Title: Danio rerio pycr1a, Pyrroline-5-carboxylate reductase

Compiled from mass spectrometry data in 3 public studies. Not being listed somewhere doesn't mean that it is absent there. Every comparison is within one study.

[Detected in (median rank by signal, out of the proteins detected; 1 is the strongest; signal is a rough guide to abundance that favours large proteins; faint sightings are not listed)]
- larval trunk  rank 2300 of 6800 (1 study)
- sperm  rank 2200 of 4700 (1 study)
- PAC2 cells  rank 2600 of 6400 (1 study)

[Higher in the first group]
- day 14 (stationary phase) vs day 8 (exponential phase), in zebrafish PAC2 embryonic cell line cultured cells: 1.5-fold (n=4)